# Tnfrsf10b (Tumor necrosis factor receptor superfamily member 10B) in Mus musculus

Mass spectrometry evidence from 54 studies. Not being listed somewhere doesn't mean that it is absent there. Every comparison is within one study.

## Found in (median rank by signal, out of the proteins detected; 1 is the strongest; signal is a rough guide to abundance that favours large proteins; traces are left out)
• Hepa 1-6 cells — rank 920 of 6100 (2 studies, 850 to 990)
• NIH-3T3 cells — rank 2600 of 6200 (2 studies, 2200 to 3000)
• lung adenocarcinoma cells — rank 2500 of 5500 (1 study)
• podocytes — rank 3000 of 7400 (1 study)
• skin fibroblasts — rank 2600 of 5400 (1 study)
• pancreatic cancer cells — rank 3100 of 7100 (1 study)
• embryonic fibroblasts — rank 3600 of 6700 (15 studies, middle half 2700 to 4200)
• hepatoma cells — rank 4100 of 8600 (1 study)
• tenocytes — rank 3800 of 6200 (1 study)
• bEnd.3 cells — rank 3900 of 5600 (1 study)
• embryonic stem cells — rank 4900 of 7200 (1 study)
• CD8+ T cells — rank 5100 of 7900 (1 study)
• ML-1 cells — rank 4800 of 7000 (1 study)
• C2C12 cells — rank 5000 of 7200 (1 study)

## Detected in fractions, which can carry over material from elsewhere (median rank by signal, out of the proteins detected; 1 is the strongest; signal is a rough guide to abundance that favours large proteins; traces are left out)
• pancreatic cancer cells, cell surface — rank 120 of 590 (1 study)
• embryonic fibroblasts, cell surface — rank 150 of 570 (1 study)
• small intestinal epithelial cells, membranes — rank 1000 of 6400 (1 study)
• dermal microvascular endothelial cells, extracellular vesicles — rank 990 of 3300 (1 study)

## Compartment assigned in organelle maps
• plasma membrane — E14TG2a cells

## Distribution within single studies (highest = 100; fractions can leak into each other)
• fractions of 4T1 cells: small extracellular vesicles 100, large extracellular vesicles 47, motile vesicles 41, 2800 g pellet 39, down to blebbisomes 27

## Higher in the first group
• FOXK1 overexpression vs empty vector, both activated with CD3/CD28 for 24 h — primary CD4+ T cells from mice transduced with a Foxk1 vector vs primary CD4+ T cells from mice transduced with an empty vector — 1.6× (n=4)
• FOXK1 overexpression vs empty vector, both activated with CD3/CD28 for 48 h — primary CD4+ T cells from mice transduced with a Foxk1 vector vs primary CD4+ T cells from mice transduced with an empty vector — 1.8× (n=4)
• CD3/CD28 activation for 24 h vs non-stimulated, empty vector — primary CD4+ T cells from mice transduced with an empty vector — quantified only in Control 24 h (n=4)
• CD3/CD28 activation for 48 h vs non-stimulated, empty vector — primary CD4+ T cells from mice transduced with an empty vector — quantified only in Control 48 h (n=4)
• CD3/CD28 stimulation for 48 h vs not stimulated, Foxk1 knockout — CD8+ T cells from wild-type mice — quantified only in KO 48 h (n=4)
• wild-type C. rodentium-attached cells (6 dpi) vs uninfected — EpCAM+ colonic epithelial cells sorted from distal colon of C57BL/6 mice — 1.4× (n=3)
• CRM12 C. rodentium-attached cells (6 dpi) vs uninfected — EpCAM+ colonic epithelial cells sorted from distal colon of C57BL/6 mice — 1.5× (n=3)
• Clpp knockout vs control, both with non-targeting siRNA — immortalized mouse embryonic fibroblasts — quantified only in CLPP KO (n=3)
• 72 h vs 0 h — mouse embryonic stem cell-derived gastruloids — quantified only in 72 h (n=3)
• low arginine vs normal arginine medium, both with DMSO — mouse MBEC4 brain microvascular endothelial cells — 1.6× (n=3)
• low arginine vs normal arginine medium, both with GCN2iB — mouse MBEC4 brain microvascular endothelial cells — 1.8× (n=3)
• day 21 vs day 7 of osteogenic differentiation — matrix vesicles isolated from extracellular matrix of MC3T3-E1 mouse osteoblast cultures — 1.4× (n=3)
• osmotic stress (sucrose 450 mosm/L, 24 h) vs control medium, both Bpgm knockdown — mouse embryonic fibroblast (MEF) cells — 2.1× (n=5)
• tirapazamine-resistant subline (kept in 5 µM tirapazamine) vs parental line — mouse MH22a hepatoma cells — 1.3× (n=3)
• cerulein-induced acute pancreatitis vs sham — pancreas of mice — quantified only in AP (n=6)
• 24 h 2D culture of primary hepatocytes vs whole liver — primary hepatocytes isolated from liver of adult male C57BL/6NTac mice and 2D-cultured vs liver of adult male C57BL/6NTac mice — quantified only in Cultured 24 h (n=8)

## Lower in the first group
• late G1 (high phospho-Rb) vs G0/early G1 (low phospho-Rb) — activated OT-1 CD8 T cells expanded in culture from mouse lymph nodes, fixed and sorted by cell cycle phase — 1.5× (n=3)
• Lonp1 siRNA knockdown vs non-targeting siRNA, both in Clpp knockout cells — immortalized mouse embryonic fibroblasts — quantified only in CLPP KO (n=3)
• XO vs XX wild type — female 1.8 XX mouse embryonic stem cells — 2.1× (n=6)
• wild-type LSD1 rescue vs Lsd1 knockout — mouse CCE embryonic stem cells — 1.4× (n=4)
• IgE and IL-33 vs untreated — cultured primary mouse mast cells — 1.7× (n=4)

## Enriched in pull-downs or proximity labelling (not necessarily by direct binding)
• FZD4-BioID pull-down vs GFP-BioID pull-down — streptavidin pull-downs of V5-FZD4-BioID from mouse bEnd.3 brain endothelial cells vs streptavidin pull-downs of GFP-BioID from mouse bEnd.3 brain endothelial cells — 2.5× (n=2)

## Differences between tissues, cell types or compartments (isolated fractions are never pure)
• MoVes vs small EVs — extracellular vesicles from mouse 4T1 breast cancer cells — 2.2× lower (n=3)
• exosomes vs parental cell lysate — Mus musculus T-cell blasts — 11× higher (n=3)

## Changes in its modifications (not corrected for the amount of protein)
• S230 phosphorylation (Q9QZM4): day 3 vs day 1 after plating, Erk1 R84H — mouse NIH3T3 cell clones stably expressing human Erk1 — 2.3× lower (n=3)